Gallus gallus NP_001384163.1, elongation factor 1-gamma

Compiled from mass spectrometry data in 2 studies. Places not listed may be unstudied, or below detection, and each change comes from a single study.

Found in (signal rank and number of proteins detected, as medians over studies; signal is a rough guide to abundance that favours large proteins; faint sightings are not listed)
DF-1 cells: #25 of 2800 (1 study)
DF-1 cells (Gallus gallus with Infectious bursal disease virus): #28 of 2900 (1 study)
upper beak epithelium: #73 of 1500 (1 study)
egg tooth: #84 of 1400 (1 study)